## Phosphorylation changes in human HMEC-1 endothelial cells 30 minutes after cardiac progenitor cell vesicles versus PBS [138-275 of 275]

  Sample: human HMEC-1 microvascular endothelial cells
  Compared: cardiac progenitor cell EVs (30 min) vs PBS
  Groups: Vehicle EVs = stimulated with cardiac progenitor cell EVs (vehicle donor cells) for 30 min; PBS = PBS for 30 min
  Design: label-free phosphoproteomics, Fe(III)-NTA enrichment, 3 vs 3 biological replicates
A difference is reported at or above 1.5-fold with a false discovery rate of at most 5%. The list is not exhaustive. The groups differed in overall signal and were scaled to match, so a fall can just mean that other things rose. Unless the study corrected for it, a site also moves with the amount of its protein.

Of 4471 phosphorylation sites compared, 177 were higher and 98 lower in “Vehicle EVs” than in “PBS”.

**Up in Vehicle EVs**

| gene | residue | accession | protein name | fold | consistent replicates |
| --- | --- | --- | --- | --- | --- |
| HDGFL2 | S454 | Q7Z4V5 | Hepatoma-derived growth factor-related protein 2 | 1.9-fold | 3/3 |
| PLEC | S4642 | Q15149 | Plectin | 1.9-fold | 3/3 |
| RALY | S288 | Q9UKM9 | RNA-binding protein Raly | 1.9-fold | 3/3 |
| SUN2 | S12 | Q9UH99 | SUN domain-containing protein 2 | 1.9-fold | 3/3 |
| RBMX | S88 | P38159 | RNA-binding motif protein, X chromosome | 1.9-fold | 3/3 |
| MYBBP1A | S1267 | Q9BQG0 | Myb-binding protein 1A | 1.9-fold | 3/3 |
| TCOF1 | S906 | Q13428 | Treacle protein | 1.9-fold | 3/3 |
| RRP1B | S732 | Q14684 | Ribosomal RNA processing protein 1 homolog B | 1.9-fold | 3/3 |
| PDCD4 | S457 | Q53EL6 | Programmed cell death protein 4 | 1.9-fold | 3/3 |
| WDR48 | S335 | Q8TAF3 | WD repeat-containing protein 48 | 1.9-fold | 3/3 |
| PGM1 | S117 | P36871 | Phosphoglucomutase-1 | 1.9-fold | 3/3 |
| ZFC3H1 | T766 | O60293 | Zinc finger C3H1 domain-containing protein | 1.9-fold | 3/3 |
| RAB11FIP5 | S395 | Q9BXF6 | Rab11 family-interacting protein 5 | 1.9-fold | 3/3 |
| TRA2A | T202 | Q13595 | Transformer-2 protein homolog alpha | 1.8-fold | 3/3 |
| SGTB | S297 | Q96EQ0 | Small glutamine-rich tetratricopeptide repeat-containing protein beta | 1.8-fold | 3/3 |
| CCDC9 | S80 | Q9Y3X0 | Coiled-coil domain-containing protein 9 | 1.8-fold | 3/3 |
| KLC2 | S582 | Q9H0B6 | Kinesin light chain 2 | 1.8-fold | 3/3 |
| MAP4 | S507 | P27816 | Microtubule-associated protein 4 | 1.8-fold | 3/3 |
| AHNAK | S135 | Q09666 | Neuroblast differentiation-associated protein AHNAK | 1.8-fold | 3/3 |
| BPTF | S1300 | Q12830 | Nucleosome-remodeling factor subunit BPTF | 1.8-fold | 3/3 |
| PHLDB2 | S513 | Q86SQ0 | Pleckstrin homology-like domain family B member 2 | 1.8-fold | 3/3 |
| EGFR | S1166 | P00533 | Epidermal growth factor receptor | 1.8-fold | 3/3 |
| EHD4 | S459 | Q9H223 | EH domain-containing protein 4 | 1.8-fold | 3/3 |
| UTP18 | S121 and/or S124 | Q9Y5J1 | U3 small nucleolar RNA-associated protein 18 homolog | 1.8-fold | 3/3 |
| PI4K2A | S462 | Q9BTU6 | Phosphatidylinositol 4-kinase type 2-alpha | 1.8-fold | 3/3 |
| STOM | S10 | P27105 | Stomatin | 1.8-fold | 3/3 |
| CEBPZ | S629 | Q03701 | CCAAT/enhancer-binding protein zeta | 1.8-fold | 3/3 |
| ACLY | S455 | P53396 | ATP-citrate synthase | 1.8-fold | 3/3 |
| DDX51 | S83 | Q8N8A6 | ATP-dependent RNA helicase DDX51 | 1.8-fold | 3/3 |
| LRRFIP1 | S120 | Q32MZ4 | Leucine-rich repeat flightless-interacting protein 1 | 1.7-fold | 3/3 |
| SON | S1556 | P18583 | Protein SON | 1.7-fold | 3/3 |
| RBBP6 | S861 | Q7Z6E9 | E3 ubiquitin-protein ligase RBBP6 | 1.7-fold | 3/3 |
| UBE2O | S839 | Q9C0C9 | (E3-independent) E2 ubiquitin-conjugating enzyme | 1.7-fold | 3/3 |
| CEP170 | S466 | Q5SW79 | Centrosomal protein of 170 kDa | 1.7-fold | 3/3 |
| DIDO1 | S1456 | Q9BTC0 | Death-inducer obliterator 1 | 1.7-fold | 3/3 |
| NUMA1 | T2000 | Q14980 | Nuclear mitotic apparatus protein 1 | 1.7-fold | 3/3 |
| NDRG1 | S362 | Q92597 | Protein NDRG1 | 1.7-fold | 2/2 |
| SYNRG | S1075 | Q9UMZ2 | Synergin gamma | 1.7-fold | 3/3 |
| CHAF1B | S538 | Q13112 | Chromatin assembly factor 1 subunit B | 1.7-fold | 3/3 |
| CSNK2B | S209 | P67870 | Casein kinase II subunit beta | 1.7-fold | 3/3 |
| PNN | S347 | Q9H307 | Pinin | 1.7-fold | 3/3 |
| EIF4G1 | S1187 | Q04637 | Eukaryotic translation initiation factor 4 gamma 1 | 1.7-fold | 3/3 |
| IRF2BPL | S547 | Q9H1B7 | Probable E3 ubiquitin-protein ligase IRF2BPL | 1.7-fold | 3/3 |
| SENP3 | S169 | Q9H4L4 | Sentrin-specific protease 3 | 1.7-fold | 3/3 |
| HNRNPC | S233 | P07910 | Heterogeneous nuclear ribonucleoproteins C1/C2 | 1.7-fold | 3/3 |
| AHNAK | S5099 | Q09666 | Neuroblast differentiation-associated protein AHNAK | 1.7-fold | 3/3 |
| AFF4 | S836 | Q9UHB7 | AF4/FMR2 family member 4 | 1.7-fold | 3/3 |
| NUCKS1 | S181 | Q9H1E3 | Nuclear ubiquitous casein and cyclin-dependent kinase substrate 1 | 1.7-fold | 3/3 |
| RPP30 | S251 | P78346 | Ribonuclease P protein subunit p30 | 1.7-fold | 3/3 |
| SZRD1 | S107 | Q7Z422 | SUZ RNA-binding domain-containing | 1.7-fold | 3/3 |
| CAVIN1 | T302 | Q6NZI2 | Caveolae-associated protein 1 | 1.7-fold | 3/3 |
| MYEF2 | S17 | Q9P2K5 | Myelin expression factor 2 | 1.7-fold | 3/3 |
| DDX21 | S121 | Q9NR30 | Nucleolar RNA helicase 2 | 1.7-fold | 3/3 |
| RANBP2 | S1160 | P49792 | E3 SUMO-protein ligase RanBP2 | 1.7-fold | 2/2 |
| ZFC3H1 | S352 | O60293 | Zinc finger C3H1 domain-containing protein | 1.7-fold | 3/3 |
| ZNF638 | S552 | Q14966 | Zinc finger protein 638 | 1.7-fold | 3/3 |
| NDRG1 | T328 | Q92597 | Protein NDRG1 | 1.7-fold | 3/3 |
| ACIN1 | S710 | Q9UKV3 | Apoptotic chromatin condensation inducer in the nucleus | 1.7-fold | 3/3 |
| NOP2 | S786 | P46087 | 28S rRNA (cytosine(4447)-C(5))-methyltransferase | 1.7-fold | 3/3 |
| RBM14 | S582 | Q96PK6 | RNA-binding protein 14 | 1.7-fold | 3/3 |
| CHMP7 | S417 | Q8WUX9 | Charged multivesicular body protein 7 | 1.6-fold | 3/3 |
| IRS2 | S306 | Q9Y4H2 | Insulin receptor substrate 2 | 1.6-fold | 3/3 |
| TACC1 | S276 | O75410 | Transforming acidic coiled-coil-containing protein 1 | 1.6-fold | 3/3 |
| CEP170B | S1179 | Q9Y4F5 | Centrosomal protein of 170 kDa protein B | 1.6-fold | 3/3 |
| NUMA1 | S1757 | Q14980 | Nuclear mitotic apparatus protein 1 | 1.6-fold | 3/3 |
| DDX10 | S7 | Q13206 | Probable ATP-dependent RNA helicase DDX10 | 1.6-fold | 3/3 |
| MARCKSL1 | S22 | P49006 | MARCKS-related protein | 1.6-fold | 3/3 |
| DNAJC5 | S10 | Q9H3Z4 | DnaJ homolog subfamily C member 5 | 1.6-fold | 3/3 |
| ZNF638 | S1401 | Q14966 | Zinc finger protein 638 | 1.6-fold | 3/3 |
| ATG2B | S886 | Q96BY7 | Autophagy-related protein 2 homolog B | 1.6-fold | 3/3 |
| MAP1B | S561 | P46821 | Microtubule-associated protein 1B | 1.6-fold | 3/3 |
| PELP1 | S481 | Q8IZL8 | Proline-, glutamic acid- and leucine-rich protein 1 | 1.6-fold | 2/2 |
| NIFK | T223 | Q9BYG3 | MKI67 FHA domain-interacting nucleolar phosphoprotein | 1.6-fold | 3/3 |
| SIN3A | S832 | Q96ST3 | Paired amphipathic helix protein Sin3a | 1.6-fold | 3/3 |
| SASH1 | S101 | O94885 | SAM and SH3 domain-containing protein 1 | 1.6-fold | 3/3 |
| RPS6KB1 | S427 | P23443 | Ribosomal protein S6 kinase beta-1 | 1.6-fold | 3/3 |
| URI1 | S372 | O94763 | Unconventional prefoldin RPB5 interactor 1 | 1.6-fold | 3/3 |
| ZFR | S1054 | Q96KR1 | Zinc finger RNA-binding protein | 1.6-fold | 3/3 |
| PHF3 | S283 | Q92576 | PHD finger protein 3 | 1.6-fold | 3/3 |
| KIF23 | S867 | Q02241 | Kinesin-like protein KIF23 | 1.6-fold | 3/3 |
| MAP2K2 | S293 | P36507 | Dual specificity mitogen-activated protein kinase kinase 2 | 1.6-fold | 3/3 |
| CALU | S69 | O43852 | Calumenin | 1.6-fold | 3/3 |
| ZC3H14 | S515 | Q6PJT7 | Zinc finger CCCH domain-containing protein 14 | 1.6-fold | 3/3 |
| CAV2 | S23 | P51636 | Caveolin-2 | 1.6-fold | 3/3 |
| EPB41L3 | S762 | Q9Y2J2 | Band 4.1-like protein 3 | 1.6-fold | 3/3 |
| ZC3H11A | S108 | O75152 | Zinc finger CCCH domain-containing protein 11A | 1.6-fold | 3/3 |
| RALY | S135 | Q9UKM9 | RNA-binding protein Raly | 1.6-fold | 3/3 |
| ZNF318 | S136 | Q5VUA4 | Zinc finger protein 318 | 1.6-fold | 3/3 |
| RAB3GAP1 | S537 | Q15042 | Rab3 GTPase-activating protein catalytic subunit | 1.6-fold | 3/3 |
| MARCKS | T150 | P29966 | Myristoylated alanine-rich C-kinase substrate | 1.6-fold | 3/3 |
| EIF3F | S258 | O00303 | Eukaryotic translation initiation factor 3 subunit F | 1.6-fold | 3/3 |
| MFAP1 | T267 | P55081 | Microfibrillar-associated protein 1 | 1.6-fold | 3/3 |
| NUCKS1 | T179 | Q9H1E3 | Nuclear ubiquitous casein and cyclin-dependent kinase substrate 1 | 1.6-fold | 3/3 |
| KMT2D | S4738 | O14686 | Histone-lysine N-methyltransferase 2D | 1.6-fold | 3/3 |
| MYO9B | S1935 | Q13459 | Unconventional myosin-IXb | 1.5-fold | 3/3 |
| PTMA | S2 | P06454 | Prothymosin alpha | 1.5-fold | 3/3 |
| MARCKS | S101 | P29966 | Myristoylated alanine-rich C-kinase substrate | 1.5-fold | 3/3 |
| CCDC86 | S91 | Q9H6F5 | Coiled-coil domain-containing protein 86 | 1.5-fold | 3/3 |
| OXR1 | S202 | Q8N573 | Oxidation resistance protein 1 | 1.5-fold | 3/3 |
| MYO9B | T1346 | Q13459 | Unconventional myosin-IXb | 1.5-fold | 3/3 |
| CAV1 | S2 | Q03135 | Caveolin-1 | 1.5-fold | 2/2 |
| ARK2N | S145 | Q96B23 | Protein ARK2N | 1.5-fold | 3/3 |
| PPIG | S356 and/or T358 | Q13427 | Peptidyl-prolyl cis-trans isomerase G | 1.5-fold | 3/3 |
| INCENP | S72 | Q9NQS7 | Inner centromere protein | 1.5-fold | 3/3 |
| RBM15 | S656 | Q96T37 | RNA-binding protein 15 | 1.5-fold | 3/3 |
| PEA15 | S116 | Q15121 | Astrocytic phosphoprotein PEA-15 | 1.5-fold | 3/3 |
| RBM26 | S127 | Q5T8P6 | RNA-binding protein 26 | 1.5-fold | 3/3 |
| RBM33 | S765 | Q96EV2 | RNA-binding protein 33 | 1.5-fold | 3/3 |

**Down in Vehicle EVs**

| gene name | site | accession | name | fold | consistent replicates |
| --- | --- | --- | --- | --- | --- |
| RBM6 | S1025 | P78332 | RNA-binding protein 6 | 1.6-fold | 3/3 |
| PBK | T9 | Q96KB5 | Lymphokine-activated killer T-cell-originated protein kinase | 1.6-fold | 3/3 |
| KCTD12 | S185 | Q96CX2 | BTB/POZ domain-containing protein KCTD12 | 1.6-fold | 3/3 |
| CTNND1 | S920 | O60716 | Catenin delta-1 | 1.6-fold | 3/3 |
| EPB41L1 | S784 | Q9H4G0 | Band 4.1-like protein 1 | 1.6-fold | 3/3 |
| EIF4G1 | S1209 | Q04637 | Eukaryotic translation initiation factor 4 gamma 1 | 1.6-fold | 3/3 |
| NDRG1 | S2 | Q92597 | Protein NDRG1 | 1.6-fold | 3/3 |
| TOR1AIP1 | S156 and/or S157 | Q5JTV8 | Torsin-1A-interacting protein 1 | 1.6-fold | 3/3 |
| R3HDM1 | S381 | Q15032 | R3H domain-containing protein 1 | 1.5-fold | 3/3 |
| U2AF2 | S2 | P26368 | Splicing factor U2AF 65 kDa subunit | 1.5-fold | 3/3 |
| SRRM1 | T872 | Q8IYB3 | Serine/arginine repetitive matrix protein 1 | 1.5-fold | 3/3 |
| FRMD6 | S522 and/or S525 | Q96NE9 | FERM domain-containing protein 6 | 1.5-fold | 3/3 |
| REEP4 | S152 | Q9H6H4 | Receptor expression-enhancing protein 4 | 1.5-fold | 3/3 |
| SRRM2 | S2132 | Q9UQ35 | Serine/arginine repetitive matrix protein 2 | 1.5-fold | 3/3 |
| BRD2 | S298 and/or S301 | P25440 | Bromodomain-containing protein 2 | 1.5-fold | 3/3 |
| CLNS1A | S102 | P54105 | Methylosome subunit pICln | 1.5-fold | 3/3 |
| MCM3 | T722 | P25205 | DNA replication licensing factor MCM3 | 1.5-fold | 3/3 |
| PFKP | S386 | Q01813 | ATP-dependent 6-phosphofructokinase, platelet type | 1.5-fold | 3/3 |
| TFIP11 | S59 | Q9UBB9 | Tuftelin-interacting protein 11 | 1.5-fold | 3/3 |
| SRRM1 | T614 and/or S616 | Q8IYB3 | Serine/arginine repetitive matrix protein 1 | 1.5-fold | 3/3 |
| TANK | S129 | Q92844 | TRAF family member-associated NF-kappa-B activator | 1.5-fold | 3/3 |
| EIF4G1 | S1147 | Q04637 | Eukaryotic translation initiation factor 4 gamma 1 | 1.5-fold | 2/2 |
| NAF1 | S315 | Q96HR8 | H/ACA ribonucleoprotein complex non-core subunit NAF1 | 1.5-fold | 3/3 |
| QSOX2 | S578 | Q6ZRP7 | Sulfhydryl oxidase 2 | 1.5-fold | 2/2 |
| EEF1D | S133 | P29692 | Elongation factor 1-delta | 1.5-fold | 3/3 |
| ZC3HC1 | S395 | Q86WB0 | Zinc finger C3HC-type protein 1 | 1.5-fold | 3/3 |
| NUDC | S139 | Q9Y266 | Nuclear migration protein nudC | 1.5-fold | 3/3 |
| ATXN2L | S409 | Q8WWM7 | Ataxin-2-like protein | 1.5-fold | 2/2 |
| LIG1 | S141 | P18858 | DNA ligase 1 | 1.5-fold | 3/3 |
| MYH10 | S1956 | P35580 | Myosin-10 | 1.5-fold | 3/3 |